**CELE_Y38A10A.7 – N-alpha-acetyltransferase 40 in Caenorhabditis elegans**

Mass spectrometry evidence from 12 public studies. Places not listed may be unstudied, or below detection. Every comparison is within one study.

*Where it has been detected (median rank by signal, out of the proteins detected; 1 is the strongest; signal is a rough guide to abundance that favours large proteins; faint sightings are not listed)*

  whole animal — rank 2000 of 5000 (3 studies, 2000 to 2800)
  whole body — rank 2200 of 5100 (3 studies, 1700 to 3400)
  whole organism — rank 3200 of 5100 (3 studies, 3100 to 3500)
  young adult — rank 3400 of 5200 (2 studies)

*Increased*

  whole adult Caenorhabditis elegans worms fed E. coli HT115 | tif-1A RNAi vs control RNAi at adult day 12 | 2.4× (n=5)

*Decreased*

  soluble fraction of lysate from non-synchronized hsp-17 deletion Caenorhabditis elegans heated at 37 °C | added Sip1 vs no added chaperone | 1.6× (n=4)